# Equus caballus RPL3, Large ribosomal subunit protein uL3

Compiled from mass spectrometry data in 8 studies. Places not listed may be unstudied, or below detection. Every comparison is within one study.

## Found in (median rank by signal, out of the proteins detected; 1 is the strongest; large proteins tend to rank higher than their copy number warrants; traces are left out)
yolk sac fluid — rank 160 of 660 (1 study)
dental pulp — rank 330 of 880 (1 study)
endometrium — rank 530 of 2000 (1 study)
myofibroblasts — rank 700 of 3200 (1 study)
articular cartilage — rank 710 of 3000 (1 study)
superficial digital flexor tendon — rank 1000 of 4600 (1 study)
common digital extensor tendon — rank 1100 of 3800 (1 study)
right atrium — rank 1200 of 4800 (1 study)
right ventricle — rank 1300 of 4600 (1 study)
deep digital flexor tendon — rank 1200 of 3900 (1 study)
left ventricle — rank 1400 of 4500 (1 study)
left atrium — rank 1400 of 3500 (2 studies, 1300 to 1500)